Pik3c2g – Phosphatidylinositol 3-kinase C2 domain-containing subunit gamma in Mus musculus

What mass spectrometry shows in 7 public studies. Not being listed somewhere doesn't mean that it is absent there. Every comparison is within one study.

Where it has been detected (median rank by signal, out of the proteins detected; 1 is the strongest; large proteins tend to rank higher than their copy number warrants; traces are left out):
  intestinal epithelial cells — no. 1300 of 7300 (1 study)
  stomach — no. 1400 of 7700 (3 studies, 1300 to 3800)
  gonadal white adipocytes — no. 2500 of 7600 (1 study)
  skeletal muscle — no. 2300 of 5600 (2 studies, 2100 to 2400)
  lung adenocarcinoma cells — no. 2400 of 5500 (1 study)
  intestine — no. 2900 of 7800 (2 studies, 1600 to 4200)
  Th2 cells — no. 3000 of 7100 (1 study)

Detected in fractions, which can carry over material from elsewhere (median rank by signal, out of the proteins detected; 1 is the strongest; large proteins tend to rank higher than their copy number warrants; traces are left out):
  gonadal white adipocytes, culture medium — no. 1800 of 6900 (1 study)

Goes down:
  brain of C57BL/6J mice; 4 weeks vs 1 week of age: 1.8× (n=9)
  kidney of C57BL/6J mice; 4 weeks vs 1 week of age: 2.4× (n=10)